**Streptomyces coelicolor Pyridoxamine 5'-phosphate oxidase family protein (SCO1361)**

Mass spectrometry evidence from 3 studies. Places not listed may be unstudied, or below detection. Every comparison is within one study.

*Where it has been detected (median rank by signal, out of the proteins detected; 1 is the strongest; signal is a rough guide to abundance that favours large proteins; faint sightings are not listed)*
- cultured cells — no. 670 of 1800 (2 studies, 500 to 830)

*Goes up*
- strain 2H1I vs wild type, in Streptomyces coelicolor colonies grown on SFM agar: 3.9x (n=3)
- strain 9H1A vs wild type, in Streptomyces coelicolor colonies grown on SFM agar: 2x (n=3)